Title: PTPA Serine/threonine-protein phosphatase 2A activator, Macaca mulatta

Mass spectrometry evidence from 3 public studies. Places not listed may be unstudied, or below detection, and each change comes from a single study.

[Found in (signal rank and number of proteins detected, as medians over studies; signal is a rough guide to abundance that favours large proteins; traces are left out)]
  hippocampus; #370 of 5800 (1 study)
  pituitary gland; #440 of 7200 (1 study)
  hypothalamus; #400 of 6100 (1 study)
  supramarginal gyrus; #410 of 6200 (1 study)
  seminal plasma; #220 of 1600 (1 study)
  frontal pole; #480 of 6000 (1 study)
  superior temporal gyrus; #480 of 6000 (1 study)
  thymus; #640 of 6800 (1 study)
  adrenal gland; #700 of 7100 (1 study)
  lung; #650 of 6200 (1 study)
  cecum; #670 of 6500 (1 study)
  aortic arch; #620 of 4800 (1 study)
  spleen; #710 of 6400 (1 study)
  uterus; #620 of 4800 (1 study)
  carotid artery; #600 of 4500 (1 study)
  stomach; #770 of 6600 (1 study)
  skin of back; #710 of 5300 (1 study)
  femoral vein; #570 of 3300 (1 study)
  thyroid gland; #750 of 5000 (1 study)
  ileocecum; #840 of 5300 (1 study)
  ovary; #780 of 4400 (1 study)
  duodenum; #930 of 5900 (1 study)
  kidney; #950 of 5900 (1 study)
  femoral artery; #760 of 3500 (1 study)
  primary visual cortex; #450 of 1200 (1 study)
  entorhinal cortex; #530 of 1300 (1 study)
  heart; #870 of 3300 (1 study)
  fallopian tube; #1200 of 6400 (1 study)
  liver; #1200 of 4900 (1 study)
  dorsolateral prefrontal cortex; #560 of 1100 (1 study)
  facial skin; #1200 of 3400 (1 study)